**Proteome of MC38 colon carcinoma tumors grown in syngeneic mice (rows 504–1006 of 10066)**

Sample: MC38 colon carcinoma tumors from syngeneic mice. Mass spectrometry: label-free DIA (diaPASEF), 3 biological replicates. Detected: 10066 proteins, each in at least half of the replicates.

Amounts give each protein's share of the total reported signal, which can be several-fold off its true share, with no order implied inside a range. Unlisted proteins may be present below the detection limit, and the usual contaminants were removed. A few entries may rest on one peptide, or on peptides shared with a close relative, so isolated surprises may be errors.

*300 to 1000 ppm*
Acads (Short-chain specific acyl-CoA dehydrogenase, mitochondrial); Ahcy (Adenosylhomocysteinase); Aldh1l2 (Mitochondrial 10-formyltetrahydrofolate dehydrogenase); Anxa11 (Annexin A11); Anxa6 (Annexin A6); Anxa7 (Annexin A7); Ap1b1 (AP-1 complex subunit beta-1); Ap2b1 (AP-2 complex subunit beta); Arcn1 (Coatomer subunit delta); Arpc1b (Actin-related protein 2/3 complex subunit 1B); Arpc5 (Actin-related protein 2/3 complex subunit 5); Asph (Aspartyl/asparaginyl beta-hydroxylase); Atp2b1 (Plasma membrane calcium-transporting ATPase 1); Bak1 (Bcl-2 homologous antagonist/killer); Bst2 (Bone marrow stromal antigen 2); Capn2 (Calpain-2 catalytic subunit); Capza1 (F-actin-capping protein subunit alpha-1); Cd44 (CD44 antigen); Copa (Coatomer subunit alpha); Coro1a (Coronin-1A); Cox7c (Cytochrome c oxidase subunit 7C, mitochondrial); Cstb (Cystatin-B); Dars1 (Aspartate--tRNA ligase, cytoplasmic); Dhx15 (ATP-dependent RNA helicase DHX15).
Dlst (Dihydrolipoyllysine-residue succinyltransferase component of 2-oxoglutarate dehydrogenase complex, mitochondrial); Dnajb11 (DnaJ homolog subfamily B member 11); Eif6 (Eukaryotic translation initiation factor 6); Erh (Enhancer of rudimentary homolog); Erlin2 (Erlin-2); Erp44 (Endoplasmic reticulum resident protein 44); Esyt1 (Extended synaptotagmin-1); Fasn (Fatty acid synthase); Fbxl22 (F-box and leucine-rich protein 22); Gar1 (H/ACA ribonucleoprotein complex subunit 1); Gsn (Gelsolin); H2-K1 (H-2 class I histocompatibility antigen, K-B alpha chain); Hadha (Trifunctional enzyme subunit alpha, mitochondrial); Hnrnpa0 (Heterogeneous nuclear ribonucleoprotein A0); Hnrnpul2 (Heterogeneous nuclear ribonucleoprotein U-like protein 2); Hprt1 (Hypoxanthine-guanine phosphoribosyltransferase); Hsd17b4 (Peroxisomal multifunctional enzyme type 2); Hspg2 (Basement membrane-specific heparan sulfate proteoglycan core protein); Irgm1 (Immunity-related GTPase family M protein 1); Itgb2 (Integrin beta-2); Kars1 (Lysine--tRNA ligase); Krtcap2 (Dolichyl-diphosphooligosaccharide--protein glycosyltransferase subunit KCP2); Lars1 (Leucine--tRNA ligase, cytoplasmic); Lman1 (Protein ERGIC-53).
Lman2 (Vesicular integral-membrane protein VIP36); Lonp1 (Lon protease homolog, mitochondrial); Mapk1 (Mitogen-activated protein kinase 1); Mcm7 (DNA replication licensing factor MCM7); Mlec (Malectin); Mrc1 (Macrophage mannose receptor 1); Mvp (Major vault protein); Myo1c (Unconventional myosin-Ic); Ndufa9 (NADH dehydrogenase [ubiquinone] 1 alpha subcomplex subunit 9, mitochondrial); Npc2 (NPC intracellular cholesterol transporter 2); Nsf (Vesicle-fusing ATPase); Nudc (Nuclear migration protein nudC); Nup93 (Nuclear pore complex protein Nup93); Oxct1 (Succinyl-CoA:3-ketoacid coenzyme A transferase 1, mitochondrial); Paics (Bifunctional phosphoribosylaminoimidazole carboxylase/phosphoribosylaminoimidazole succinocarboxamide synthetase); Park7 (Parkinson disease protein 7 homolog); Pdcd6ip (Programmed cell death 6-interacting protein); Pdhb (Pyruvate dehydrogenase E1 component subunit beta, mitochondrial); Pias4 (E3 SUMO-protein ligase PIAS4); Plod2 (Procollagen-lysine,2-oxoglutarate 5-dioxygenase 2); Por (NADPH--cytochrome P450 reductase); Prpf8 (Pre-mRNA-processing-splicing factor 8); Prps1 (Ribose-phosphate pyrophosphokinase 1); Psma1 (Proteasome subunit alpha type-1).
Psma3 (Proteasome subunit alpha type-3); Psma4 (Proteasome subunit alpha type-4); Psmb1 (Proteasome subunit beta type-1); Psmb2 (Proteasome subunit beta type-2); Psmb4 (Proteasome subunit beta type-4); Psmb6 (Proteasome subunit beta type-6); Psmc3 (26S proteasome regulatory subunit 6A); Psmd8 (26S proteasome non-ATPase regulatory subunit 8); Qars1 (Glutamine--tRNA ligase); Rab1b (Ras-related protein Rab-1B); Rad23b (UV excision repair protein RAD23 homolog B); Radil (Ras-associating and dilute domain-containing protein); Raly (RNA-binding protein Raly); Ranbp1 (Ran-specific GTPase-activating protein); Rhoa (Transforming protein RhoA); Rhog (Rho-related GTP-binding protein RhoG); Rpl21 (Large ribosomal subunit protein eL21); Rpl36a (Large ribosomal subunit protein eL42); Rps24 (Small ribosomal subunit protein eS24); Rsl1d1 (Ribosomal L1 domain-containing protein 1); S100a4 (Protein S100-A4); Septin9 (Septin-9); Slc25a1 (Tricarboxylate transport protein, mitochondrial); Slc25a13 (Electrogenic aspartate/glutamate antiporter SLC25A13, mitochondrial).
Slc25a24 (Mitochondrial adenyl nucleotide antiporter SLC25A24); Snrpa (U1 small nuclear ribonucleoprotein A); Snrpa1 (U2 small nuclear ribonucleoprotein A'); Spata16 (Spermatogenesis-associated protein 16); Ssr1 (Translocon-associated protein subunit alpha); Suclg1 (Succinate--CoA ligase [ADP/GDP-forming] subunit alpha, mitochondrial); Surf4 (Surfeit locus protein 4); Tap2 (Antigen peptide transporter 2); Tfrc (Transferrin receptor protein 1); Tmed10 (Transmembrane emp24 domain-containing protein 10); Tmpo (Lamina-associated polypeptide 2, isoforms beta/delta/epsilon/gamma); Tmx1 (Thioredoxin-related transmembrane protein 1); Tnpo1 (Transportin-1); Tomm20 (Mitochondrial import receptor subunit TOM20 homolog); Tomm70 (Mitochondrial import receptor subunit TOM70); Trim28 (Transcription intermediary factor 1-beta); Trrap (Transformation/transcription domain-associated protein); Txnrd1 (Thioredoxin reductase 1, cytoplasmic); Uap1l1 (UDP-N-acetylhexosamine pyrophosphorylase-like protein 1); Usp14 (Ubiquitin carboxyl-terminal hydrolase 14); Vav1 (Proto-oncogene vav); Vkorc1 (Vitamin K epoxide reductase complex subunit 1); Ybx3 (Y-box-binding protein 3).

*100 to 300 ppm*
Abce1 (ATP-binding cassette sub-family E member 1); Abcf1 (ATP-binding cassette sub-family F member 1); Acaa1a (3-ketoacyl-CoA thiolase A, peroxisomal); Acad9 (Complex I assembly factor ACAD9, mitochondrial); Acadm (Medium-chain specific acyl-CoA dehydrogenase, mitochondrial); Acat1 (Acetyl-CoA acetyltransferase, mitochondrial); Acly (ATP-citrate synthase); Acot1 (Acyl-coenzyme A thioesterase 1); Acot7 (Cytosolic acyl coenzyme A thioester hydrolase); Acp1 (Low molecular weight phosphotyrosine protein phosphatase); Actr1a (Alpha-centractin); Actr5 (Actin-related protein 5); Afg3l2 (Mitochondrial inner membrane m-AAA protease component AFG3L2); Agps (Alkyldihydroxyacetonephosphate synthase, peroxisomal).
Ahsa1 (Activator of 90 kDa heat shock protein ATPase homolog 1); Aif1 (Allograft inflammatory factor 1); Ak3 (GTP:AMP phosphotransferase AK3, mitochondrial); Akr1a1 (Aldo-keto reductase family 1 member A1); Ankfy1 (Rabankyrin-5); Ap1g1 (AP-1 complex subunit gamma-1); Ap2a1 (AP-2 complex subunit alpha-1); Ap2a2 (AP-2 complex subunit alpha-2); Ap2m1 (AP-2 complex subunit mu); Ap2s1 (AP-2 complex subunit sigma); Apex1 (DNA repair nuclease/redox regulator APEX1); Api5 (Apoptosis inhibitor 5); Aprt (Adenine phosphoribosyltransferase); Arf4 (ADP-ribosylation factor 4).
Arg1 (Arginase-1); Arhgap1 (Rho GTPase-activating protein 1); Arhgdib (Rho GDP-dissociation inhibitor 2); Arl1 (ADP-ribosylation factor-like protein 1); Arl3 (ADP-ribosylation factor-like protein 3); Arl8b (ADP-ribosylation factor-like protein 8B); Arpc3 (Actin-related protein 2/3 complex subunit 3); Atad1 (Outer mitochondrial transmembrane helix translocase); Atad3a (ATPase family AAA domain-containing protein 3A); Atp1b3 (Sodium/potassium-transporting ATPase subunit beta-3); Atp5pf (ATP synthase peripheral stalk subunit F6, mitochondrial); Atp6v1a (V-type proton ATPase catalytic subunit A); Atp6v1b2 (V-type proton ATPase subunit B, brain isoform); Atp6v1e1 (V-type proton ATPase subunit E 1).
Atp6v1g1 (V-type proton ATPase subunit G 1); Bcat1 (Branched-chain-amino-acid aminotransferase, cytosolic); Blvrb (Flavin reductase (NADPH)); Bri3bp (BRI3-binding protein); Bub3 (Mitotic checkpoint protein BUB3); Bzw1 (eIF5-mimic protein 2); Cad (Multifunctional protein CAD); Cand1 (Cullin-associated NEDD8-dissociated protein 1); Caprin1 (Caprin-1); Cars1 (Cysteine--tRNA ligase, cytoplasmic); Cat (Catalase); Cav1 (Caveolin-1); Cbx3 (Chromobox protein homolog 3); Cd68 (Macrosialin).
Cdc42 (Cell division control protein 42 homolog); Cdk1 (Cyclin-dependent kinase 1); Cept1 (Choline/ethanolaminephosphotransferase 1); Chchd3 (MICOS complex subunit Mic19); Chmp4b (Charged multivesicular body protein 4b); Ckb (Creatine kinase B-type); Cldn10 (Claudin-10); Cndp2 (Cytosolic non-specific dipeptidase); Cnpy2 (Protein canopy homolog 2); Col3a1 (Collagen alpha-1(III) chain); Col4a3 (Collagen alpha-3(IV) chain); Copb2 (Coatomer subunit beta'); Copg1 (Coatomer subunit gamma-1); Copz1 (Coatomer subunit zeta-1).
Coro1b (Coronin-1B); Cotl1 (Coactosin-like protein); Cox7a2 (Cytochrome c oxidase subunit 7A2, mitochondrial); Cox7b (Cytochrome c oxidase subunit 7B, mitochondrial); Cpne3 (Copine-3); Cptp (Ceramide-1-phosphate transfer protein); Cse1l (Exportin-2); Ctbp1 (C-terminal-binding protein 1); Ctps1 (CTP synthase 1); Ctsz (Cathepsin Z); Cybb (NADPH oxidase 2); Cyp20a1 (Cytochrome P450 20A1); Cyp51a1 (Lanosterol 14-alpha demethylase); Dab2 (Disabled homolog 2).
Dcakd (Dephospho-CoA kinase domain-containing protein); Ddb1 (DNA damage-binding protein 1); Ddx18 (ATP-dependent RNA helicase DDX18); Ddx39a (ATP-dependent RNA helicase DDX39A); Ddx6 (Probable ATP-dependent RNA helicase DDX6); Decr1 (2,4-dienoyl-CoA reductase [(3E)-enoyl-CoA-producing], mitochondrial); Dgkh (Diacylglycerol kinase eta); Dhrs1 (Dehydrogenase/reductase SDR family member 1); Dnaja1 (DnaJ homolog subfamily A member 1); Dnm1l (Dynamin-1-like protein); Dnpep (Aspartyl aminopeptidase); Dpysl4 (Dihydropyrimidinase-related protein 4); Dstn (Destrin); Dut (Deoxyuridine 5'-triphosphate nucleotidohydrolase).
Efhd2 (EF-hand domain-containing protein D2); Ehd1 (EH domain-containing protein 1); Ehd2 (EH domain-containing protein 2); Ehd3 (EH domain-containing protein 3); Eif2s1 (Eukaryotic translation initiation factor 2 subunit 1); Eif2s3y (Eukaryotic translation initiation factor 2 subunit 3, Y-linked); Eif3a (Eukaryotic translation initiation factor 3 subunit A); Eif3b (Eukaryotic translation initiation factor 3 subunit B); Eif3e (Eukaryotic translation initiation factor 3 subunit E); Eif3f (Eukaryotic translation initiation factor 3 subunit F); Eif3g (Eukaryotic translation initiation factor 3 subunit G); Eif3h (Eukaryotic translation initiation factor 3 subunit H); Eif3l (Eukaryotic translation initiation factor 3 subunit L); Eif4a3 (Eukaryotic initiation factor 4A-III).
Eif4e (Eukaryotic translation initiation factor 4E); Eif4g1 (Eukaryotic translation initiation factor 4 gamma 1); Eif4h (Eukaryotic translation initiation factor 4H); Eloc (Elongin-C); Emc1 (ER membrane protein complex subunit 1); Emc3 (ER membrane protein complex subunit 3); Emd (Emerin); Eprs1 (Bifunctional glutamate/proline--tRNA ligase); Erap1 (Endoplasmic reticulum aminopeptidase 1); Ergic1 (Endoplasmic reticulum-Golgi intermediate compartment protein 1); Ewsr1 (RNA-binding protein EWS); Fam50a (Protein FAM50A); Farsb (Phenylalanine--tRNA ligase beta subunit); Fbn1 (Fibrillin-1).
Fcgr3 (Low affinity immunoglobulin gamma Fc region receptor III); Fkbp1a (Peptidyl-prolyl cis-trans isomerase FKBP1A); Fkbp9 (Peptidyl-prolyl cis-trans isomerase FKBP9); Fundc2 (FUN14 domain-containing protein 2); G3bp1 (Ras GTPase-activating protein-binding protein 1); G3bp2 (Ras GTPase-activating protein-binding protein 2); Galk1 (Galactokinase); Galnt2 (Polypeptide N-acetylgalactosaminyltransferase 2); Gart (Trifunctional purine biosynthetic protein adenosine-3); Gatm (Glycine amidinotransferase, mitochondrial); Gbp2 (Guanylate-binding protein 2); Gck (Hexokinase-4); Gcn1 (Stalled ribosome sensor GCN1); Get3 (ATPase GET3).
Glg1 (Golgi apparatus protein 1); Glo1 (Lactoylglutathione lyase); Glod4 (Glyoxalase domain-containing protein 4); Glrx3 (Glutaredoxin-3); Gls (Glutaminase kidney isoform, mitochondrial); Gmps (GMP synthase [glutamine-hydrolyzing]); Gna11 (Guanine nucleotide-binding protein subunit alpha-11); Gnai3 (Guanine nucleotide-binding protein G(i) subunit alpha-3); Gnas (Guanine nucleotide-binding protein G(s) subunit alpha isoforms short); Gng12 (Guanine nucleotide-binding protein G(I)/G(S)/G(O) subunit gamma-12); Got1 (Aspartate aminotransferase, cytoplasmic); Gpd2 (Glycerol-3-phosphate dehydrogenase, mitochondrial); Gpx4 (Phospholipid hydroperoxide glutathione peroxidase GPX4); Grpel1 (GrpE protein homolog 1, mitochondrial).
Gsdmc (Gasdermin-C); Gtf3c4 (General transcription factor 3C polypeptide 4); H1-1 (Histone H1.1); H1-5 (Histone H1.5); H2-Ab1 (H-2 class II histocompatibility antigen, A beta chain); H2-DMb1 (Class II histocompatibility antigen, M beta 1 chain); H2ac21 (Histone H2A type 2-B); Hccs (Holocytochrome c-type synthase); Hdac1 (Histone deacetylase 1); Hdlbp (Vigilin); Hexb (Beta-hexosaminidase subunit beta); Hint1 (Adenosine 5'-monophosphoramidase HINT1); Hk1 (Hexokinase-1); Hmox2 (Heme oxygenase 2).
Hpca (Neuron-specific calcium-binding protein hippocalcin); Hpx (Hemopexin); Hsph1 (Heat shock protein 105 kDa); Hyou1 (Hypoxia up-regulated protein 1); Ide (Insulin-degrading enzyme); Ier3ip1 (Immediate early response 3-interacting protein 1); Iigp1 (Interferon-inducible GTPase 1); Impdh2 (Inosine-5'-monophosphate dehydrogenase 2); Ipo4 (Importin-4); Lamb1 (Laminin subunit beta-1); Lamp1 (Lysosome-associated membrane glycoprotein 1); Lamp2 (Lysosome-associated membrane glycoprotein 2); Lap3 (Cytosol aminopeptidase); Lbr (Delta(14)-sterol reductase LBR).
Lgmn (Legumain); Lnpep (Leucyl-cystinyl aminopeptidase); Lrp1 (Prolow-density lipoprotein receptor-related protein 1); Lsm3 (U6 snRNA-associated Sm-like protein LSm3); Lta4h (Leukotriene A-4 hydrolase); Luc7l (Putative RNA-binding protein Luc7-like 1); Luc7l2 (Putative RNA-binding protein Luc7-like 2); Ly75 (Lymphocyte antigen 75); Macroh2a1 (Core histone macro-H2A.1); Magoh/Magohb (Protein mago nashi homolog); Man2a1 (Alpha-mannosidase 2); Manf (Mesencephalic astrocyte-derived neurotrophic factor); Map1s (Microtubule-associated protein 1S); Mapk3 (Mitogen-activated protein kinase 3).
Matr3 (Matrin-3); Mcm2 (DNA replication licensing factor MCM2); Mcm3 (DNA replication licensing factor MCM3); Mcm4 (DNA replication licensing factor MCM4); Mcm5 (DNA replication licensing factor MCM5); Mcm6 (DNA replication licensing factor MCM6); Mmaa (Methylmalonic aciduria type A homolog, mitochondrial); Mogs (Mannosyl-oligosaccharide glucosidase); Mrpl12 (Large ribosomal subunit protein bL12m); Mrto4 (mRNA turnover protein 4 homolog); Mtatp8 (ATP synthase F(0) complex subunit 8); Mtch2 (Mitochondrial carrier homolog 2); Mtdh (Protein LYRIC); Mtpn (Myotrophin).
Naa15 (N-alpha-acetyltransferase 15, NatA auxiliary subunit); Nampt (Nicotinamide phosphoribosyltransferase); Nans (N-acetylneuraminate-9-phosphate synthase); Ndrg1 (Protein NDRG1); Ndufa10 (NADH dehydrogenase [ubiquinone] 1 alpha subcomplex subunit 10, mitochondrial); Ndufa2 (NADH dehydrogenase [ubiquinone] 1 alpha subcomplex subunit 2); Ndufa4 (Cytochrome c oxidase subunit NDUFA4); Ndufa8 (NADH dehydrogenase [ubiquinone] 1 alpha subcomplex subunit 8); Ndufb10 (NADH dehydrogenase [ubiquinone] 1 beta subcomplex subunit 10); Ndufb2 (NADH dehydrogenase [ubiquinone] 1 beta subcomplex subunit 2, mitochondrial); Ndufb5 (NADH dehydrogenase [ubiquinone] 1 beta subcomplex subunit 5, mitochondrial); Ndufb7 (NADH dehydrogenase [ubiquinone] 1 beta subcomplex subunit 7); Ndufc2 (NADH dehydrogenase [ubiquinone] 1 subunit C2); Ndufs8 (NADH dehydrogenase [ubiquinone] iron-sulfur protein 8, mitochondrial).
Ndufv1 (NADH dehydrogenase [ubiquinone] flavoprotein 1, mitochondrial); Nedd4 (E3 ubiquitin-protein ligase NEDD4); Nedd4l (E3 ubiquitin-protein ligase NEDD4-like); Nipsnap3b (Protein NipSnap homolog 3B); Nomo1 (BOS complex subunit NOMO1); Nop2 (28S rRNA (cytosine-C(5))-methyltransferase); Nras (GTPase NRas); Nsfl1c (NSFL1 cofactor p47); Ntmt1 (N-terminal Xaa-Pro-Lys N-methyltransferase 1); Ogdh (2-oxoglutarate dehydrogenase complex component E1); Ola1 (Obg-like ATPase 1); Otub1 (Ubiquitin thioesterase OTUB1); Oxr1 (Oxidation resistance protein 1); Pafah1b1 (Platelet-activating factor acetylhydrolase IB subunit beta).
Pafah1b2 (Platelet-activating factor acetylhydrolase IB subunit alpha2); Pafah1b3 (Platelet-activating factor acetylhydrolase IB subunit alpha1); Parp1 (Poly [ADP-ribose] polymerase 1); Pfkp (ATP-dependent 6-phosphofructokinase, platelet type); Pgrmc2 (Membrane-associated progesterone receptor component 2); Phlpp2 (PH domain leucine-rich repeat-containing protein phosphatase 2); Pi4ka (Phosphatidylinositol 4-kinase alpha); Picalm (Phosphatidylinositol-binding clathrin assembly protein); Plgrkt (Plasminogen receptor (KT)); Plod3 (Multifunctional procollagen lysine hydroxylase and glycosyltransferase LH3); Pmpca (Mitochondrial-processing peptidase subunit alpha); Pnp (Purine nucleoside phosphorylase); Postn (Periostin); Ppa1 (Inorganic pyrophosphatase).
Ppid (Peptidyl-prolyl cis-trans isomerase D); Ppm1g (Protein phosphatase 1G); Ppp1ca (Serine/threonine-protein phosphatase PP1-alpha catalytic subunit); Ppp2r1a (Serine/threonine-protein phosphatase 2A 65 kDa regulatory subunit A alpha isoform); Praf2 (PRA1 family protein 2); Prdx4 (Peroxiredoxin-4); Prep (Prolyl endopeptidase); Prkar1a (cAMP-dependent protein kinase type I-alpha regulatory subunit); Prpf19 (Pre-mRNA-processing factor 19); Psap (Prosaposin); Psma5 (Proteasome subunit alpha type-5); Psmb3 (Proteasome subunit beta type-3); Psmb8 (Proteasome subunit beta type-8); Psmc1 (26S proteasome regulatory subunit 4).
Psmc2 (26S proteasome regulatory subunit 7); Psmc4 (26S proteasome regulatory subunit 6B); Psmc6 (26S proteasome regulatory subunit 10B); Psmd12 (26S proteasome non-ATPase regulatory subunit 12); Psmd13 (26S proteasome non-ATPase regulatory subunit 13); Psmd6 (26S proteasome non-ATPase regulatory subunit 6); Psmd7 (26S proteasome non-ATPase regulatory subunit 7); Psme2 (Proteasome activator complex subunit 2); Psme3 (Proteasome activator complex subunit 3); Psph (Phosphoserine phosphatase); Ptbp3 (Polypyrimidine tract-binding protein 3); Ptdss2 (Phosphatidylserine synthase 2); Ptprc (Receptor-type tyrosine-protein phosphatase C); Pttg1ip (Pituitary tumor-transforming gene 1 protein-interacting protein).
Pycr1 (Pyrroline-5-carboxylate reductase 1, mitochondrial); Pzp (Pregnancy zone protein); Rab11fip1 (Rab11 family-interacting protein 1); Rab14 (Ras-related protein Rab-14); Rab32 (Ras-related protein Rab-32); Rangap1 (Ran GTPase-activating protein 1); Rap1b (Ras-related protein Rap-1b); Rbms1 (RNA-binding motif, single-stranded-interacting protein 1); Rcc1 (Regulator of chromosome condensation); Rcn1 (Reticulocalbin-1); Reep5 (Receptor expression-enhancing protein 5); Rer1 (Protein RER1); Rnpep (Aminopeptidase B); Rpl39 (Large ribosomal subunit protein eL39).
Rpl9 (Large ribosomal subunit protein uL6); Rps15 (Small ribosomal subunit protein uS19); Rrbp1 (Ribosome-binding protein 1); Rsu1 (Ras suppressor protein 1); S100a13 (Protein S100-A13); Samhd1 (Deoxynucleoside triphosphate triphosphohydrolase SAMHD1); Samm50 (Sorting and assembly machinery component 50 homolog); Sar1b (Small COPII coat GTPase SAR1B); Sarnp (SAP domain-containing ribonucleoprotein); Sbno1 (Protein strawberry notch homolog 1); Scp2 (Sterol carrier protein 2); Scpep1 (Retinoid-inducible serine carboxypeptidase); Sec13 (Protein SEC13 homolog); Sec22b (Vesicle-trafficking protein SEC22b).
Sec31a (Protein transport protein Sec31A); Sec61a2 (Protein transport protein Sec61 subunit alpha isoform 2); Sec61g (Protein transport protein Sec61 subunit gamma); Sec63 (Translocation protein SEC63 homolog); Selenoi (Ethanolaminephosphotransferase 1); Septin1 (Septin-1); Septin11 (Septin-11); Serpina3k (Serine protease inhibitor A3K); Serpinb6 (Serpin B6); Sf3a3 (Splicing factor 3A subunit 3); Sfxn3 (Sideroflexin-3); Sh3bgrl (Adapter Sh3bgrl); Skp1 (S-phase kinase-associated protein 1); Slc16a3 (Monocarboxylate transporter 4).
Slc25a11 (Mitochondrial 2-oxoglutarate/malate carrier protein); Slc2a1 (Solute carrier family 2, facilitated glucose transporter member 1); Slc4a1 (Band 3 anion transport protein); Smarca1 (SWI/SNF-related matrix-associated actin-dependent regulator of chromatin subfamily A member 1); Smarca5 (SWI/SNF-related matrix-associated actin-dependent regulator of chromatin subfamily A member 5); Snrnp200 (U5 small nuclear ribonucleoprotein 200 kDa helicase); Snrpd1 (Small nuclear ribonucleoprotein Sm D1); Snx2 (Sorting nexin-2); Snx5 (Sorting nexin-5); Spcs3 (Signal peptidase complex subunit 3); Sptan1 (Spectrin alpha chain, non-erythrocytic 1); Sqstm1 (Sequestosome-1); Srprb (Signal recognition particle receptor subunit beta); Srrt (Serrate RNA effector molecule homolog).
Srsf10 (Serine/arginine-rich splicing factor 10); Srsf9 (Serine/arginine-rich splicing factor 9); Ssr3 (Translocon-associated protein subunit gamma); St13 (Hsc70-interacting protein); Sting1 (Stimulator of interferon genes protein); Stmn1 (Stathmin); Strap (Serine-threonine kinase receptor-associated protein); Stx12 (Syntaxin-12); Sumo2 (Small ubiquitin-related modifier 2); Syngr2 (Synaptogyrin-2); Tap1 (Antigen peptide transporter 1); Tgfbi (Transforming growth factor-beta-induced protein ig-h3); Tgm2 (Protein-glutamine gamma-glutamyltransferase 2); Timm50 (Mitochondrial import inner membrane translocase subunit TIM50).
Tm9sf2 (Transmembrane 9 superfamily member 2); Tm9sf3 (Transmembrane 9 superfamily member 3); Tm9sf4 (Transmembrane 9 superfamily member 4); Tmed5 (Transmembrane emp24 domain-containing protein 5); Tmed9 (Transmembrane emp24 domain-containing protein 9); Tmem33 (Transmembrane protein 33); Tmem43 (Transmembrane protein 43); Tmod3 (Tropomodulin-3); Tomm34 (Mitochondrial import receptor subunit TOM34); Top1 (DNA topoisomerase 1); Top2a (DNA topoisomerase 2-alpha); Tpm1 (Tropomyosin alpha-1 chain); Tpm2 (Tropomyosin beta chain); Tpp2 (Tripeptidyl-peptidase 2).
Tsn (Translin); Tuba4a (Tubulin alpha-4A chain); Twf1 (Twinfilin-1); Txndc17 (Thioredoxin domain-containing protein 17); Txndc5 (Thioredoxin domain-containing protein 5); U2af1 (Splicing factor U2AF 35 kDa subunit); Ube2k (Ubiquitin-conjugating enzyme E2 K); Ube2l3 (Ubiquitin-conjugating enzyme E2 L3); Ube2m (NEDD8-conjugating enzyme Ubc12); Ubxn1 (UBX domain-containing protein 1); Uqcrb (Cytochrome b-c1 complex subunit 7); Usp5 (Ubiquitin carboxyl-terminal hydrolase 5); Vamp3 (Vesicle-associated membrane protein 3); Vav3 (Guanine nucleotide exchange factor VAV3).
Vma21 (Vacuolar ATPase assembly integral membrane protein Vma21); Vps29 (Vacuolar protein sorting-associated protein 29); Vta1 (Vacuolar protein sorting-associated protein VTA1 homolog); Wars1 (Tryptophan--tRNA ligase, cytoplasmic); Washc5 (WASH complex subunit 5); Wdr43 (WD repeat-containing protein 43).